**Schizosaccharomyces pombe cpy1 – Carboxypeptidase Y**

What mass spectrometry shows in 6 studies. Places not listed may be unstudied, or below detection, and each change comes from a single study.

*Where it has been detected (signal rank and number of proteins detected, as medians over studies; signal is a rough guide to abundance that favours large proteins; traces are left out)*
  cultured cells: #400 of 1800 (4 studies, 180 to 550)

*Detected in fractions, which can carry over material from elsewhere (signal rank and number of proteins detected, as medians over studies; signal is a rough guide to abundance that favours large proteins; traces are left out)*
  cultured cells, culture medium: #310 of 2800 (1 study)

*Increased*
  phosphate-free medium for 12 h vs before starvation — Schizosaccharomyces pombe whole-cell lysates — 1.5×
  phosphate-free medium for 24 h vs before starvation — Schizosaccharomyces pombe whole-cell lysates — 2.3×
  phosphate starvation for 12 h vs phosphate-replete medium — culture medium of Schizosaccharomyces pombe cells grown in defined synthetic medium for 12 h — 2.6× (n=3)